**Ubiquitin-like modifier-activating enzyme ATG7 (ATG7) in Macaca fascicularis**

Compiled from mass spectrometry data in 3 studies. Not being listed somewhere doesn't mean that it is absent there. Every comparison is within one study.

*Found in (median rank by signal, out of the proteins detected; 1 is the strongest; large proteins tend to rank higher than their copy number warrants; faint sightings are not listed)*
- cerebral cortex  #2000 of 5300 (1 study)
- liver  #2500 of 4300 (1 study)
- spinal cord  #2800 of 5200 (1 study)

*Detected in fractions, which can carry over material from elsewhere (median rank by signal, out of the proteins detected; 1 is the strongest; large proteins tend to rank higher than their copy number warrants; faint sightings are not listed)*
- cerebral cortex, synaptosomes  #1800 of 7900 (1 study)